**Gdi1 Rab GDP dissociation inhibitor alpha in Rattus norvegicus [P50398]**

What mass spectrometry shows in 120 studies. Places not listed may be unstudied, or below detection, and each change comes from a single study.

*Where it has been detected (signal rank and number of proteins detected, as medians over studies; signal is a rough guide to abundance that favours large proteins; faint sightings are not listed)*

* neurointermediate lobe of pituitary [#41 of 7400 (2 studies, 30 to 52)]
* medial amygdala [#37 of 4500 (1 study)]
* frontal cortex [#59 of 5800 (2 studies, 51 to 67)]
* visual cortex [#37 of 1900 (1 study)]
* cerebellar white matter [#71 of 4900 (1 study)]
* cerebellum molecular layer [#73 of 5100 (1 study)]
* spinal dorsal horn [#42 of 1700 (1 study)]
* spinal cord [#81 of 6200 (3 studies, 66 to 190)]
* cortical neurons [#61 of 3300 (2 studies, 52 to 70)]
* neocortex [#62 of 3300 (1 study)]
* hippocampus [#71 of 4000 (11 studies, middle half 48 to 78)]
* INS-1E cells [#110 of 6300 (2 studies, 99 to 120)]
* PC12 cells [#96 of 3600 (3 studies, 67 to 230)]
* nucleus accumbens [#130 of 5900 (2 studies, 84 to 170)]
* trigeminal ganglion [#120 of 4800 (1 study)]
* INS-1 cells [#140 of 5000 (1 study)]
* lateral septum [#130 of 3800 (1 study)]
* brain [#140 of 3200 (9 studies, middle half 44 to 310)]
* cerebral cortex [#160 of 3900 (1 study)]
* cultured neuronal cells [#220 of 6300 (1 study)]
* medial prefrontal cortex [#210 of 4500 (1 study)]
* retina [#84 of 520 (2 studies, 69 to 98)]
* cardiac fibroblasts [#230 of 2800 (1 study)]
* cochlea [#200 of 2000 (1 study)]
* left atrium [#340 of 5600 (1 study)]
* right atrium [#350 of 5700 (1 study)]
* oligodendrocyte precursor cells [#270 of 3400 (1 study)]
* bronchoalveolar lavage fluid [#110 of 470 (1 study)]
* ovary [#250 of 2400 (1 study)]
* ependymal cells [#180 of 1100 (1 study)]
* primitive heart tube [#480 of 7100 (1 study)]
* cerebrospinal fluid [#190 of 990 (1 study)]
* INS-1 832/13 cells [#340 of 3200 (1 study)]
* prostate [#390 of 3900 (1 study)]
* cardiomyocytes [#380 of 3500 (4 studies, 230 to 1100)]
* left ventricle [#510 of 5400 (1 study)]
* heart primordium [#600 of 7200 (1 study)]
* lung [#500 of 5100 (3 studies, 170 to 520)]
* RCS cells [#410 of 3400 (1 study)]
* bone marrow mesenchymal stromal cells [#680 of 7300 (1 study)]
* colon [#350 of 1800 (1 study)]
* heart left ventricle [#510 of 3300 (5 studies, 450 to 660)]
* right ventricle [#520 of 3200 (2 studies, 440 to 600)]
* cardiomyocyte-neuron co-culture [#480 of 2500 (1 study)]
* Sertoli cells [#640 of 4400 (1 study)]
* heart ventricle [#470 of 2100 (1 study)]
* submandibular gland [#760 of 4700 (1 study)]
* NR8383 cells [#680 of 3700 (2 studies, 510 to 850)]
* C6 cells [#370 of 1100 (2 studies, 300 to 450)]
* thymus [#720 of 3800 (1 study)]
* plantaris muscle [#400 of 1100 (1 study)]
* liver [#700 of 3300 (13 studies, middle half 500 to 850)]
* heart [#560 of 2100 (13 studies, middle half 440 to 1000)]
* kidney [#830 of 4000 (6 studies, 720 to 1700)]
* urine [#590 of 1900 (1 study)]
* astrocytes [#640 of 2200 (2 studies, 420 to 860)]
* NR8383 macrophages [#520 of 1300 (1 study)]
* periodontal ligament [#370 of 600 (1 study)]
* testis [#900 of 3000 (4 studies, 760 to 1900)]
* muscle [#630 of 1400 (1 study)]
* spermatocytes [#1100 of 4300 (1 study)]
* spermatids [#1200 of 4200 (1 study)]
* glomerulus [#1500 of 6200 (1 study)]
* kidney tubules [#1500 of 5900 (1 study)]
* primary hepatocytes [#900 of 2200 (1 study)]
* atrial cardiomyocytes [#1400 of 4400 (1 study)]
* skeletal muscle [#1100 of 2600 (2 studies, 1000 to 1100)]
* spleen [#1200 of 2600 (1 study)]
* R28 cells [#1700 of 4200 (1 study)]

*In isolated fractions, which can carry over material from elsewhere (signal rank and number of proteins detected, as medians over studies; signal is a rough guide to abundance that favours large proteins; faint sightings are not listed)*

* prefrontal cortex, synaptosol [#11 of 850 (1 study)]
* cultured neurons, membranes [#30 of 2300 (1 study)]
* prefrontal cortex, cytosol [#22 of 1200 (2 studies, 21 to 22)]
* prefrontal cortex, non-synaptic mitochondria [#20 of 960 (1 study)]
* hippocampus, synaptoneurosomes [#40 of 3800 (1 study)]
* INS-1E cells, cytoplasm [#63 of 6800 (1 study)]
* frontal cortex, synaptosomes [#83 of 6700 (1 study)]
* prefrontal cortex, synaptosomes [#52 of 1800 (1 study)]
* cultured neuronal cells, culture medium [#110 of 2900 (1 study)]
* PC12 cells, culture medium [#84 of 1600 (2 studies, 76 to 91)]
* hippocampus, synaptosomes [#110 of 2100 (1 study)]
* striatum, membranes [#120 of 2400 (1 study)]
* juxtamedullary renal cortex, depleted of abundant proteins [#200 of 1500 (1 study)]
* outer renal cortex, depleted of abundant proteins [#220 of 1500 (1 study)]
* brain, synaptic vesicles [#850 of 3200 (1 study)]
* INS-1E cells, membranes [#2700 of 9300 (1 study)]

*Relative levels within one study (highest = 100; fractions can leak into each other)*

* brain 100, lung 16, kidney 8, liver 7, down to spleen 4
* lung 100, kidney 74, testis 57, skeletal muscle 35
* brain 100, testis 14, kidney 14, liver 13
* fractions of INS-1E cells: cytoplasm 100, whole 36, membranes 1, nucleus 1

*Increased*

* 7-day myotubes vs undifferentiated myoblasts, in membrane-enriched fraction of rat L6 myoblast cell line differentiated into myotubes: 1.4-fold (n=3)

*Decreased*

* bile acid diet (1% w/w, 10 days) vs control diet, in colonic epithelial cells isolated from male Wistar Munich rats: 1.5-fold (n=5)

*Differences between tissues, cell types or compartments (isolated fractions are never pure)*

* synaptic vesicle fraction vs synaptosome fraction, in Rattus norvegicus brain: 16-fold lower (n=3)
* brain vs liver, in Rattus norvegicus: 7-fold higher (n=3)
* cytoplasm vs total lysate, in Rattus norvegicus INS-1E cells: 2.1-fold higher (n=3)
* membrane fraction vs total lysate, in Rattus norvegicus INS-1E cells: 37-fold lower (n=3)
* nucleus vs total lysate, in Rattus norvegicus INS-1E cells: 38-fold lower (n=3)
* liver vs brain, in Rattus norvegicus: 14-fold lower (n=8, technical repeats)
* leg muscle vs kidney, in Rattus norvegicus: 1.9-fold lower (n=4)